Title: Aldo-keto reductase family 7 like (gene/pseudogene) (AKR7L), Canis lupus

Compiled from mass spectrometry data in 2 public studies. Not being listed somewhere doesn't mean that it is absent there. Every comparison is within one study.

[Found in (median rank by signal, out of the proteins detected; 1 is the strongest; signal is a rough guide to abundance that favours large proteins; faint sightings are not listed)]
- mammary tumor	no. 300 of 2000 (1 study)

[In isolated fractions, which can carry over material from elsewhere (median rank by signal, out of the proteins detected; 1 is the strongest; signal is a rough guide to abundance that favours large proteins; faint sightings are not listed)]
- jejunum, mucus	no. 800 of 3500 (1 study)
- duodenum, mucus	no. 850 of 3300 (1 study)